# Alpha-synuclein (SNCA) proximity labelling (BioID) in cultured mouse cortical neurons compared with a luciferase-BioID control

Alpha-synuclein is a small, abundant presynaptic protein that binds curved membranes of synaptic vesicles. Its aggregation is central to Parkinson's disease. An SNCA fusion to a promiscuous biotin ligase was expressed in cultured mouse cortical neurons, and biotinylated nearby proteins were captured with streptavidin. The captures were compared by TMT mass spectrometry with those from a luciferase-biotin ligase control.

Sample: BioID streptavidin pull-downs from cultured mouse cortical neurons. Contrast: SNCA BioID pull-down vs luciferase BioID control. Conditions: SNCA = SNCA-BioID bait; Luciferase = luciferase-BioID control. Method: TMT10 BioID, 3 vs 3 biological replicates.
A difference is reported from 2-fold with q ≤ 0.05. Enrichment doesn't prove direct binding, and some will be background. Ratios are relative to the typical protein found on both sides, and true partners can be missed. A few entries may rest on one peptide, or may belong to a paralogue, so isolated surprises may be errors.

Of 1210 proteins compared, 16 were enriched.

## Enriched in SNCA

| gene | protein id | protein | fold | replicates agreeing |
| --- | --- | --- | --- | --- |
| Snca | O55042 | Alpha-synuclein | 7.1-fold | 3/3 |
| Txnl1 | Q8CDN6 | Thioredoxin-like protein 1 | 3.5-fold | 3/3 |
| Btf3l4 | Q9CQH7 | Transcription factor BTF3 homolog 4 | 3.2-fold | 3/3 |
| Morn4 | Q6PGF2 | MORN repeat-containing protein 4 | 2.5-fold | 3/3 |
| Sncb | Q91ZZ3 | Beta-synuclein | 2.5-fold | 3/3 |
| Kcnj3 | P63250 | G protein-activated inward rectifier potassium channel 1 | 2.5-fold | 3/3 |
| Ciapin1 | Q8WTY4 | Anamorsin | 2.4-fold | 3/3 |
| Map2 | P20357 | Microtubule-associated protein 2 | 2.3-fold | 3/3 |
| Vcp | Q01853 | Transitional endoplasmic reticulum ATPase | 2.3-fold | 3/3 |
| Ktn1 | Q61595 | Kinectin | 2.3-fold | 3/3 |
| Pex14 | Q9R0A0 | Peroxisomal membrane protein PEX14 | 2.2-fold | 3/3 |
| Gprin1 | Q3UNH4 | G protein-regulated inducer of neurite outgrowth 1 | 2.1-fold | 3/3 |
| Eif4e | P63073 | Eukaryotic translation initiation factor 4E | 2.1-fold | 3/3 |
| Cttn | Q60598 | Src substrate cortactin | 2.1-fold | 3/3 |
| Septin3 | Q9Z1S5 | Neuronal-specific septin-3 | 2.1-fold | 3/3 |
| Nyap2 | Q8BM65 | Neuronal tyrosine-phosphorylated phosphoinositide-3-kinase adapter 2 | 2.1-fold | 3/3 |

The closely related beta-synuclein is among the enriched proteins, consistent with the two synucleins sharing the same neighbourhood. The remaining hits are a mix of cytoplasmic proteins (Txnl1, Vcp, Ciapin1, cortactin) and neuronal proteins such as septin-3 and MAP2.